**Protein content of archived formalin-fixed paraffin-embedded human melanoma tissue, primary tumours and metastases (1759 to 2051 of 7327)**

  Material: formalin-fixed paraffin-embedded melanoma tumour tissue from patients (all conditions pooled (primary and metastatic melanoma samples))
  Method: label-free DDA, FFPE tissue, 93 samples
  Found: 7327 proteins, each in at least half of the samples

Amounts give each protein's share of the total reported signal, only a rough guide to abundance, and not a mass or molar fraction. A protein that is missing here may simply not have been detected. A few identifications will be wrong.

rank	symbol	protein name	abundance (ppm)	detected in
1759	DARS2	Aspartate--tRNA ligase, mitochondrial	90	93/93
1760	PMEL	Melanocyte protein PMEL	90	93/93
1761	PPA2	Inorganic pyrophosphatase 2, mitochondrial	90	93/93
1762	NUDT21	Cleavage and polyadenylation specificity factor subunit 5	90	93/93
1763	SUN2	SUN domain-containing protein 2	90	93/93
1764	BCAT1	Branched-chain-amino-acid aminotransferase, cytosolic	90	93/93
1765	GPX4	Phospholipid hydroperoxide glutathione peroxidase GPX4	90	93/93
1766	IGHV3-23	Immunoglobulin heavy variable 3-23	90	93/93
1767	BPI	Bactericidal permeability-increasing protein	90	93/93
1768	DGLUCY	D-glutamate cyclase, mitochondrial	90	93/93
1769	DDX42	ATP-dependent RNA helicase DDX42	90	93/93
1770	PUF60	Poly(U)-binding-splicing factor PUF60	90	93/93
1771	USP24	Ubiquitin carboxyl-terminal hydrolase 24	89	93/93
1772	EXOC3	Exocyst complex component 3	89	93/93
1773	CHID1	Chitinase domain-containing protein 1	89	93/93
1774	CTSZ	Cathepsin Z	89	93/93
1775	BAZ1B	Tyrosine-protein kinase BAZ1B	89	93/93
1776	PSMD14	26S proteasome non-ATPase regulatory subunit 14	89	93/93
1777	LIG3	DNA ligase 3	89	93/93
1778	EFEMP1	EGF-containing fibulin-like extracellular matrix protein 1	89	93/93
1779	TAF1	Transcription initiation factor TFIID subunit 1	89	92/93
1780	COMP	Cartilage oligomeric matrix protein	89	93/93
1781	MAGOH	Protein mago nashi homolog	89	93/93
1782	PAK2	Serine/threonine-protein kinase PAK 2	89	93/93
1783	HINT1	Adenosine 5'-monophosphoramidase HINT1	89	93/93
1784	IST1	IST1 homolog	89	93/93
1785	NUP160	Nuclear pore complex protein Nup160	89	93/93
1786	OPA3	Optic atrophy 3 protein	89	93/93
1787	CMAS	N-acylneuraminate cytidylyltransferase	89	93/93
1788	H6PD	GDH/6PGL endoplasmic bifunctional protein	88	93/93
1789	NOLC1	Nucleolar and coiled-body phosphoprotein 1	88	93/93
1790	ACADS	Short-chain specific acyl-CoA dehydrogenase, mitochondrial	88	93/93
1791	HIBADH	3-hydroxyisobutyrate dehydrogenase, mitochondrial	88	93/93
1792	ITGA1	Integrin alpha-1	88	93/93
1793	DBT	Lipoamide acyltransferase component of branched-chain alpha-keto acid dehydrogenase complex, mitochondrial	88	93/93
1794	DERA	Deoxyribose-phosphate aldolase	88	93/93
1795	AHCYL1	S-adenosylhomocysteine hydrolase-like protein 1	88	93/93
1796	MAP2K2	Dual specificity mitogen-activated protein kinase kinase 2	88	93/93
1797	NUCKS1	Nuclear ubiquitous casein and cyclin-dependent kinase substrate 1	88	93/93
1798	PPP6C	Serine/threonine-protein phosphatase 6 catalytic subunit	87	93/93
1799	PECAM1	Platelet endothelial cell adhesion molecule	87	93/93
1800	PSMB7	Proteasome subunit beta type-7	87	93/93
1801	NIBAN3	Protein Niban 3	87	93/93
1802	TM9SF2	Transmembrane 9 superfamily member 2	87	93/93
1803	COL5A1	Collagen alpha-1(V) chain	87	93/93
1804	TP53RK	EKC/KEOPS complex subunit TP53RK	87	93/93
1805	ARHGAP17	Rho GTPase-activating protein 17	87	93/93
1806	ZFR	Zinc finger RNA-binding protein	87	93/93
1807	PLPBP	Pyridoxal phosphate homeostasis protein	87	93/93
1808	CUL5	Cullin-5	87	93/93
1809	GMFG	Glia maturation factor gamma	87	93/93
1810	PPM1F	Protein phosphatase 1F	87	93/93
1811	GTPBP4	GTP-binding protein 4	87	93/93
1812	CPSF1	Cleavage and polyadenylation specificity factor subunit 1	87	93/93
1813	TFAP2D	Transcription factor AP-2-delta	86	93/93
1814	FBLN7	Fibulin-7	86	93/93
1815	ATP6V1D	V-type proton ATPase subunit D	86	93/93
1816	SOD1	Superoxide dismutase [Cu-Zn]	86	93/93
1817	NIPSNAP1	Protein NipSnap homolog 1	86	93/93
1818	NAPRT	Nicotinate phosphoribosyltransferase	86	93/93
1819	CD36	Platelet glycoprotein 4	86	93/93
1820	ZNF185	Zinc finger protein 185	86	93/93
1821	NUDT5	ADP-sugar pyrophosphatase	86	93/93
1822	EXOC8	Exocyst complex component 8	86	93/93
1823	RHOG	Rho-related GTP-binding protein RhoG	86	93/93
1824	SIGLEC1	Sialoadhesin	86	93/93
1825	WDR7	WD repeat-containing protein 7	86	93/93
1826	DNAJB11	DnaJ homolog subfamily B member 11	86	93/93
1827	ABCD1	ATP-binding cassette sub-family D member 1	86	93/93
1828	CISD2	CDGSH iron-sulfur domain-containing protein 2	86	93/93
1829	ANO10	Anoctamin-10	85	93/93
1830	ECI2	Enoyl-CoA delta isomerase 2	85	93/93
1831	UBE2O	(E3-independent) E2 ubiquitin-conjugating enzyme	85	93/93
1832	TBCB	Tubulin-folding cofactor B	85	93/93
1833	EXOC5	Exocyst complex component 5	85	93/93
1834	PPP1R18	Phostensin	85	93/93
1835	DHX38	Pre-mRNA-splicing factor ATP-dependent RNA helicase PRP16	85	93/93
1836	LPP	Lipoma-preferred partner	85	93/93
1837	DDX54	ATP-dependent RNA helicase DDX54	85	93/93
1838	OAS2	2'-5'-oligoadenylate synthase 2	85	93/93
1839	PDCD11	Protein RRP5 homolog	84	93/93
1840	NIT1	Deaminated glutathione amidase	84	93/93
1841	PRKAR2B	cAMP-dependent protein kinase type II-beta regulatory subunit	84	93/93
1842	AGK	Acylglycerol kinase, mitochondrial	84	93/93
1843	MRPS34	Small ribosomal subunit protein mS34	84	93/93
1844	NDRG1	Protein NDRG1	84	93/93
1845	CUL1	Cullin-1	84	93/93
1846	ABCF2	ATP-binding cassette sub-family F member 2	84	93/93
1847	TKFC	Triokinase/FMN cyclase	84	93/93
1848	ASAP1	Arf-GAP with SH3 domain, ANK repeat and PH domain-containing protein 1	84	93/93
1849	ZC3H18	Zinc finger CCCH domain-containing protein 18	84	93/93
1850	BIN1	Myc box-dependent-interacting protein 1	84	93/93
1851	NCOA5	Nuclear receptor coactivator 5	84	93/93
1852	DNPEP	Aspartyl aminopeptidase	84	93/93
1853	INA	Alpha-internexin	84	93/93
1854	RBM4	RNA-binding protein 4	84	93/93
1855	PGRMC1	Membrane-associated progesterone receptor component 1	84	93/93
1856	NPTN	Neuroplastin	83	93/93
1857	GMDS	GDP-mannose 4,6 dehydratase	83	93/93
1858	H2BC12L	Histone H2B type F-S	83	93/93
1859	PLA2G2A	Phospholipase A2, membrane associated	83	93/93
1860	TOP2A	DNA topoisomerase 2-alpha	83	93/93
1861	GNAS	Guanine nucleotide-binding protein G(s) subunit alpha isoforms XLas	83	93/93
1862	GTF2F2	General transcription factor IIF subunit 2	83	93/93
1863	AIP	AH receptor-interacting protein	83	93/93
1864	FAH	Fumarylacetoacetase	83	93/93
1865	VPS13A	Intermembrane lipid transfer protein VPS13A	83	93/93
1866	RPLP1	Large ribosomal subunit protein P1	83	93/93
1867	CACYBP	Calcyclin-binding protein	83	93/93
1868	SEPTIN8	Septin-8	83	93/93
1869	RPL36A	Large ribosomal subunit protein eL42	83	93/93
1870	TMX1	Thioredoxin-related transmembrane protein 1	83	93/93
1871	GBP4	Guanylate-binding protein 4	83	93/93
1872	CHMP1B	Charged multivesicular body protein 1b	83	93/93
1873	LAMC2	Laminin subunit gamma-2	83	93/93
1874	RBM28	RNA-binding protein 28	82	93/93
1875	WNK1	Serine/threonine-protein kinase WNK1	82	93/93
1876	PES1	Pescadillo homolog	82	93/93
1877	TAPBPL	Tapasin-related protein	82	93/93
1878	PARP14	Protein mono-ADP-ribosyltransferase PARP14	82	93/93
1879	SNU13	NHP2-like protein 1	82	93/93
1880	TGM1	Protein-glutamine gamma-glutamyltransferase K	82	93/93
1881	MAPK9	Mitogen-activated protein kinase 9	82	93/93
1882	DSC3	Desmocollin-3	82	93/93
1883	CDK5RAP3	CDK5 regulatory subunit-associated protein 3	82	93/93
1884	IDH3G	Isocitrate dehydrogenase [NAD] subunit gamma, mitochondrial	82	93/93
1885	SNRPD3	Small nuclear ribonucleoprotein Sm D3	82	93/93
1886	RRS1	Ribosome biogenesis regulatory protein homolog	82	93/93
1887	CAPZA2	F-actin-capping protein subunit alpha-2	82	93/93
1888	SERPINF2	Alpha-2-antiplasmin	82	93/93
1889	IGLL5	Immunoglobulin lambda-like polypeptide 5	81	93/93
1890	OAT	Ornithine aminotransferase, mitochondrial	81	93/93
1891	PYCARD	Apoptosis-associated speck-like protein containing a CARD	81	93/93
1892	DNAJC9	DnaJ homolog subfamily C member 9	81	93/93
1893	PGLS	6-phosphogluconolactonase	81	93/93
1894	CDC42BPB	Serine/threonine-protein kinase MRCK beta	81	93/93
1895	ARHGAP5	Rho GTPase-activating protein 5	81	93/93
1896	LBR	Delta(14)-sterol reductase LBR	81	93/93
1897	SLIRP	SRA stem-loop-interacting RNA-binding protein, mitochondrial	81	93/93
1898	PGGT1B	Geranylgeranyl transferase type-1 subunit beta	81	93/93
1899	DGKA	Diacylglycerol kinase alpha	81	93/93
1900	AKT1	RAC-alpha serine/threonine-protein kinase	81	93/93
1901	OTUB2	Ubiquitin thioesterase OTUB2	81	93/93
1902	TRIOBP	TRIO and F-actin-binding protein	81	93/93
1903	ENO3	Beta-enolase	81	93/93
1904	PSMB5	Proteasome subunit beta type-5	80	93/93
1905	TRAPPC3	Trafficking protein particle complex subunit 3	80	93/93
1906	MYL11	Myosin regulatory light chain 11	80	93/93
1907	ACAA1	3-ketoacyl-CoA thiolase, peroxisomal	80	93/93
1908	TUBB4A	Tubulin beta-4A chain	80	93/93
1909	UBE2M	NEDD8-conjugating enzyme Ubc12	80	93/93
1910	EPX	Eosinophil peroxidase	80	93/93
1911	MAN1A1	Mannosyl-oligosaccharide 1,2-alpha-mannosidase IA	80	93/93
1912	DBN1	Drebrin	80	93/93
1913	DMD	Dystrophin	80	93/93
1914	ETHE1	Persulfide dioxygenase ETHE1, mitochondrial	80	93/93
1915	HS1BP3	HCLS1-binding protein 3	80	93/93
1916	SPRYD4	SPRY domain-containing protein 4	79	93/93
1917	EIF4G3	Eukaryotic translation initiation factor 4 gamma 3	79	93/93
1918	GBP2	Guanylate-binding protein 2	79	93/93
1919	NACA	Nascent polypeptide-associated complex subunit alpha	79	93/93
1920	MAPK3	Mitogen-activated protein kinase 3	79	93/93
1921	PXDN	Peroxidasin homolog	79	93/93
1922	ACY1	Aminoacylase-1	79	93/93
1923	IQCB1	IQ calmodulin-binding motif-containing protein 1	79	92/93
1924	CCDC18	Coiled-coil domain-containing protein 18	79	93/93
1925	TMED4	Transmembrane emp24 domain-containing protein 4	79	93/93
1926	NAP1L1	Nucleosome assembly protein 1-like 1	79	93/93
1927	CARS1	Cysteine--tRNA ligase, cytoplasmic	78	93/93
1928	RAB43	Ras-related protein Rab-43	78	93/93
1929	ABHD16A	Phosphatidylserine lipase ABHD16A	78	93/93
1930	EPB41L3	Band 4.1-like protein 3	78	93/93
1931	SH3KBP1	SH3 domain-containing kinase-binding protein 1	78	93/93
1932	RNF123	E3 ubiquitin-protein ligase RNF123	78	93/93
1933	MAOA	Amine oxidase [flavin-containing] A	78	93/93
1934	NLE1	Notchless protein homolog 1	78	93/93
1935	CHMP4B	Charged multivesicular body protein 4b	78	93/93
1936	GPX3	Glutathione peroxidase 3	78	93/93
1937	EIF2B1	Translation initiation factor eIF2B subunit alpha	78	93/93
1938	GDI1	Rab GDP dissociation inhibitor alpha	78	93/93
1939	GLUL	Glutamine synthetase	78	93/93
1940	PPA1	Inorganic pyrophosphatase	78	93/93
1941	NDUFA4	Cytochrome c oxidase subunit NDUFA4	78	93/93
1942	TRA2B	Transformer-2 protein homolog beta	78	93/93
1943	VPS45	Vacuolar protein sorting-associated protein 45	78	93/93
1944	THOC7	THO complex subunit 7	78	93/93
1945	CLCN7	H(+)/Cl(-) exchange transporter 7	78	93/93
1946	DNAJC3	DnaJ homolog subfamily C member 3	78	93/93
1947	NANS	N-acetylneuraminate-9-phosphate synthase	77	93/93
1948	VPS18	Vacuolar protein sorting-associated protein 18 homolog	77	93/93
1949	FKBP3	Peptidyl-prolyl cis-trans isomerase FKBP3	77	93/93
1950	SETD1B	Histone-lysine N-methyltransferase SETD1B	77	92/93
1951	APPL1	DCC-interacting protein 13-alpha	77	93/93
1952	CRIP1	Cysteine-rich protein 1	77	93/93
1953	TCEA1	Transcription elongation factor A protein 1	77	93/93
1954	SDCBP	Syntenin-1	77	93/93
1955	CALML3	Calmodulin-like protein 3	77	93/93
1956	IKBKB	Inhibitor of nuclear factor kappa-B kinase subunit beta	77	93/93
1957	MTHFD2	Bifunctional methylenetetrahydrofolate dehydrogenase/cyclohydrolase, mitochondrial	77	93/93
1958	AARS2	Alanine--tRNA ligase, mitochondrial	77	93/93
1959	NRK	Nik-related protein kinase	77	93/93
1960	CD55	Complement decay-accelerating factor	77	93/93
1961	NHLRC2	NHL repeat-containing protein 2	77	93/93
1962	HNRNPDL	Heterogeneous nuclear ribonucleoprotein D-like	77	93/93
1963	CYC1	Cytochrome c1, heme protein, mitochondrial	77	93/93
1964	GMPPA	Mannose-1-phosphate guanylyltransferase regulatory subunit alpha	77	93/93
1965	ALDH5A1	Succinate-semialdehyde dehydrogenase, mitochondrial	76	93/93
1966	NELFB	Negative elongation factor B	76	93/93
1967	KRT34	Keratin, type I cuticular Ha4	76	93/93
1968	VPS11	Vacuolar protein sorting-associated protein 11 homolog	76	93/93
1969	CSNK1A1	Casein kinase I isoform alpha	76	93/93
1970	RMDN1	Regulator of microtubule dynamics protein 1	76	93/93
1971	SEPTIN1	Septin-1	76	93/93
1972	HSDL2	Hydroxysteroid dehydrogenase-like protein 2	76	93/93
1973	HRNR	Hornerin	76	93/93
1974	EHBP1L1	EH domain-binding protein 1-like protein 1	76	93/93
1975	MPST	3-mercaptopyruvate sulfurtransferase	76	93/93
1976	PPIL1	Peptidyl-prolyl cis-trans isomerase-like 1	76	93/93
1977	RBM39	RNA-binding protein 39	76	93/93
1978	STX12	Syntaxin-12	76	93/93
1979	PPP2R5D	Serine/threonine-protein phosphatase 2A 56 kDa regulatory subunit delta isoform	76	93/93
1980	CLIP2	CAP-Gly domain-containing linker protein 2	76	93/93
1981	CPT1A	Carnitine O-palmitoyltransferase 1, liver isoform	76	93/93
1982	ECHDC1	Ethylmalonyl-CoA decarboxylase	75	93/93
1983	AMBP	Protein AMBP	75	93/93
1984	U2SURP	U2 snRNP-associated SURP motif-containing protein	75	93/93
1985	CD59	CD59 glycoprotein	75	93/93
1986	DCUN1D5	DCN1-like protein 5	75	93/93
1987	HIP1R	Huntingtin-interacting protein 1-related protein	75	93/93
1988	CPVL	Probable serine carboxypeptidase CPVL	75	93/93
1989	RAB8B	Ras-related protein Rab-8B	75	93/93
1990	FUS	RNA-binding protein FUS	75	93/93
1991	TXLNA	Alpha-taxilin	75	93/93
1992	IGLV3-21	Immunoglobulin lambda variable 3-21	75	93/93
1993	PREX1	Phosphatidylinositol 3,4,5-trisphosphate-dependent Rac exchanger 1 protein	75	93/93
1994	PPP2R2A	Serine/threonine-protein phosphatase 2A 55 kDa regulatory subunit B alpha isoform	75	93/93
1995	PRPF3	U4/U6 small nuclear ribonucleoprotein Prp3	75	93/93
1996	GK	Glycerol kinase	74	93/93
1997	SORBS2	Sorbin and SH3 domain-containing protein 2	74	93/93
1998	NDUFA13	NADH dehydrogenase [ubiquinone] 1 alpha subcomplex subunit 13	74	93/93
1999	LTBP2	Latent-transforming growth factor beta-binding protein 2	74	93/93
2000	RELA	Transcription factor p65	74	93/93
2001	PSMD7	26S proteasome non-ATPase regulatory subunit 7	74	93/93
2002	RPIA	Ribose-5-phosphate isomerase	74	93/93
2003	PSMB3	Proteasome subunit beta type-3	74	93/93
2004	ATG7	Ubiquitin-like modifier-activating enzyme ATG7	74	93/93
2005	KRT33A	Keratin, type I cuticular Ha3-I	74	93/93
2006	VAMP7	Vesicle-associated membrane protein 7	74	93/93
2007	GHDC	GH3 domain-containing protein	74	93/93
2008	SAR1A	Small COPII coat GTPase SAR1A	74	93/93
2009	HSD17B11	Estradiol 17-beta-dehydrogenase 11	74	93/93
2010	EIF3H	Eukaryotic translation initiation factor 3 subunit H	74	93/93
2011	ARHGAP25	Rho GTPase-activating protein 25	74	93/93
2012	OSBP	Oxysterol-binding protein 1	74	93/93
2013	PMM2	Phosphomannomutase 2	74	93/93
2014	PTGIS	Prostacyclin synthase	74	93/93
2015	STX4	Syntaxin-4	74	93/93
2016	L2HGDH	L-2-hydroxyglutarate dehydrogenase, mitochondrial	74	93/93
2017	CPSF2	Cleavage and polyadenylation specificity factor subunit 2	74	93/93
2018	NQO1	NAD(P)H dehydrogenase [quinone] 1	74	93/93
2019	CSNK2A1	Casein kinase II subunit alpha	74	93/93
2020	FAM114A2	Protein FAM114A2	74	93/93
2021	IKBIP	Inhibitor of nuclear factor kappa-B kinase-interacting protein	74	93/93
2022	TMT1A	Thiol S-methyltransferase TMT1A	73	93/93
2023	EXOSC5	Exosome complex component RRP46	73	93/93
2024	CEP170	Centrosomal protein of 170 kDa	73	93/93
2025	SCRN1	Secernin-1	73	93/93
2026	UBE2K	Ubiquitin-conjugating enzyme E2 K	73	93/93
2027	NIBAN1	Protein Niban 1	73	93/93
2028	CD14	Monocyte differentiation antigen CD14	73	93/93
2029	ALAD	Delta-aminolevulinic acid dehydratase	73	93/93
2030	LRRC8A	Volume-regulated anion channel subunit LRRC8A	73	93/93
2031	DCAF1	DDB1- and CUL4-associated factor 1	73	93/93
2032	MTIF2	Translation initiation factor IF-2, mitochondrial	73	93/93
2033	SF1	Splicing factor 1	73	93/93
2034	PCYT1A	Choline-phosphate cytidylyltransferase A	73	93/93
2035	FBLN5	Fibulin-5	73	93/93
2036	GNG5	Guanine nucleotide-binding protein G(I)/G(S)/G(O) subunit gamma-5	73	93/93
2037	UBTF	Nucleolar transcription factor 1	73	93/93
2038	SERPINA4	Kallistatin	73	93/93
2039	PLCG1	1-phosphatidylinositol 4,5-bisphosphate phosphodiesterase gamma-1	73	93/93
2040	S100A13	Protein S100-A13	72	93/93
2041	IGLL1	Immunoglobulin lambda-like polypeptide 1	72	93/93
2042	TMED7	Transmembrane emp24 domain-containing protein 7	72	93/93
2043	ATP6V0D1	V-type proton ATPase subunit d 1	72	93/93
2044	AGPS	Alkyldihydroxyacetonephosphate synthase, peroxisomal	72	93/93
2045	PRKAG1	5'-AMP-activated protein kinase subunit gamma-1	72	93/93
2046	HK2	Hexokinase-2	72	93/93
2047	GLRX3	Glutaredoxin-3	72	93/93
2048	PDE4D	3',5'-cyclic-AMP phosphodiesterase 4D	72	93/93
2049	ANKRD44	Serine/threonine-protein phosphatase 6 regulatory ankyrin repeat subunit B	72	93/93
2050	TMLHE	Trimethyllysine dioxygenase, mitochondrial	72	93/93
2051	SLC12A9	Solute carrier family 12 member 9	72	93/93